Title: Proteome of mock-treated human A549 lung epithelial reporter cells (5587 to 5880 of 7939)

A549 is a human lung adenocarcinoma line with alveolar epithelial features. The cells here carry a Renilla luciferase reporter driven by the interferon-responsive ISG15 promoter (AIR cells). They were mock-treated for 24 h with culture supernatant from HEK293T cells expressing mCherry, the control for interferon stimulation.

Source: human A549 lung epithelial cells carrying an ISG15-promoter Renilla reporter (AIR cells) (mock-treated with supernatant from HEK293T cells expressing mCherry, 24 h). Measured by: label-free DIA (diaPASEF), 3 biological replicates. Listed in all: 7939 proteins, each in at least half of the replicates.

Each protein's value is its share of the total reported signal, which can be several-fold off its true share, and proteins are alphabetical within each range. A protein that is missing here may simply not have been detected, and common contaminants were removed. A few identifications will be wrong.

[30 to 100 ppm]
ABHD2; ACTR8; ADCK1; ALAS1; ANAPC2; ANKRD40; ANKZF1; ANPEP; AP1S3; AREL1; ARFGEF3; ARHGAP10; ARHGAP21; ARHGEF2; ARID1B; ARPC1A; ATAD5; ATRIP.
BCL6; BIRC5; C15orf39; CCDC106; CCDC14; CCNB2; CCP110; CD320; CDCA7; CENPN; CEP112; CEP85; CKAP2L; CLN6; CLUAP1; COG1; COMMD10; CPEB2.
CRABP2; CTDP1; DAB2; DAB2IP; DCDC2; DCLK2; DENND4A; DIAPH3; DIPK2A; DLG5; DMXL2; DNAJC30; DNMBP; DNTTIP1; DOCK1; DR1; DTD2; DTNBP1.
DTX2; EEF1AKMT2; EHMT2; EIF2AK3; EOGT; EPG5; ERCC5; ESCO2; EZH2; FANCD2; FASTKD1; FBRS; FBXO38; FGD6; FIRRM; FNBP4; FRK; GEN1.
GLUL; GNA12; GNPTG; GPN2; GPS2; GPSM1; GPSM2; GRB10; GRK2; GSE1; GTF2H3; HELZ; HMG20B; HOGA1; IFT140; IFT25; IFT81; INPP5K.
INVS; JADE1; JMJD7; KBTBD2; KEL; KIAA1217; KIF3B; KIFC1; KSR1; L3MBTL3; LACTBL1; LATS1; LENG1; LGALS8; LGMN; LIPA; LMTK2; LPIN3.
LRP6; MAN1A2; MAP2K7; MAU2; MAX; MB; MCM10; MCM8; ME3; MEAF6; MED19; MLKL; MMACHC; MOCOS; MRM1; MRPL50; MTMR4; MTNAP1.
MTSS2; MUS81; NBEAL1; NCOA7; NDUFAB1; NEO1; NMT2; NOL10; NR1H2; NRM; PACS2; PATJ; PCNT; PDPK1; PIGM; PKP4; PLAU; PLCB1.
PLCG2; PLCH1; PLD2; PLK4; PLRG1; PLSCR3; PNPLA8; POMK; PPFIA1; PPP1R12C; PPP1R13L; PTAR1; RAB15; RAB37; RAB6B; RANBP10; RANBP6; RFFL.
RILPL1; RNF169; RPTOR; RSF1; SDHAF3; SEH1L; SEMA4B; SEPTIN6; SETD1A; SETMAR; SHANK2; SIRT6; SKP2; SLAIN2; SLC23A2; SLC37A3; SLC39A6; SMG6.
SNAPIN; SNIP1; SNX30; SORT1; ST6GAL2; ST7; STK32C; SVIL; SYNE1; SYNGR1; TAB2; TADA2B; TAF1A; TAF1C; TBC1D1; TBC1D20; TDRD7; TMCC1.
TMEM102; TMEM245; TOB1; TRIM37; TRIM56; TRRAP; TSSC4; TXLNG; TXNL4A; UBE2Q1; UBR1; UQCC5; USP11; USP12; USP30; USP46; VTI1A; WDFY3.
WDR20; WDR54; WDR83; WDR89; WDR91; WWP1; XXYLT1; Y-FGCZCont00305; ZC3H13; ZFPL1; ZFYVE21; ZMYND11; ZNF106; ZNF131; ZNF280D; ZNF384; ZNF574; ZNF668.
ZSWIM8.

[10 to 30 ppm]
AFAP1; ARHGEF40; ATG2A; BECN1; CASP10; CBX2; CCN2; CD276; CD81; CENPC; CENPQ; CHD8; CSTPP1; DCAF4; DYNC2I1; EEPD1.
EFR3A; EPB41; EVPL; FAM241B; HIRA; ICE2; INAVA; INTS4; IPO13; ITGB3BP; KIFAP3; MAPK7; MAPKAPK3; METTL26; METTL9; MICAL3.
MON1A; NCOA4; NGEF; NHP2; NMRAL1; PMS1; PRMT9; PRXL2B; PTPRG; PUS1; RRP7A; SAP30L; SNRNP48; SOX12; ST8SIA4; TAOK2.
TFAP2C; TFAP4; TNFRSF1A; TRAPPC8; TTK; Y-FGCZCont00365; Y-FGCZCont00474; ZBTB11; ZNF580; ZNF592; ZNF830.